# Caenorhabditis elegans mask-1 (Ankyrin repeat and KH domain-containing protein mask-1)

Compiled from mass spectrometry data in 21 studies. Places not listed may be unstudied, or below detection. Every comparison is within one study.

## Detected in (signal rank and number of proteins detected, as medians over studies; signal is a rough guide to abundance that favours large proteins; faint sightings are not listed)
- young adult  rank 1100 of 5200 (2 studies, 330 to 1900)
- whole animal  rank 1400 of 5000 (3 studies, 1300 to 1700)
- embryo  rank 910 of 1900 (1 study)
- gonad  rank 1200 of 2700 (1 study)
- whole organism  rank 2000 of 4100 (6 studies, 1500 to 3400)
- gravid adult  rank 2100 of 3400 (1 study)
- whole body  rank 2800 of 5300 (4 studies, 1600 to 4100)
- L4 larva  rank 3100 of 6000 (1 study)

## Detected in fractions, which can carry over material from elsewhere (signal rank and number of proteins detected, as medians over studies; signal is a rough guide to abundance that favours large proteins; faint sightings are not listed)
- whole animal, polysomes  rank 190 of 2900 (1 study)
- whole animal, insoluble fraction  rank 260 of 3900 (1 study)

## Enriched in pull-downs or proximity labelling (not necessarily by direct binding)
- MSTR-1::TurboID pull-down vs wild-type N2 (no TurboID) — streptavidin pull-downs from L4-stage Caenorhabditis elegans worms grown on OP50 with biotin at 25 C — quantified only in MSTR-1 TurboID (n=3)
- DAF-16::TurboID pull-down vs control line pull-down, wild-type background — streptavidin pull-downs of biotinylated proteins from whole Caenorhabditis elegans animals — 46-fold (n=3)
- DAF-16::TurboID pull-down in daf-2(e1370) vs control line pull-down — streptavidin pull-downs of biotinylated proteins from whole Caenorhabditis elegans animals — 48-fold (n=3)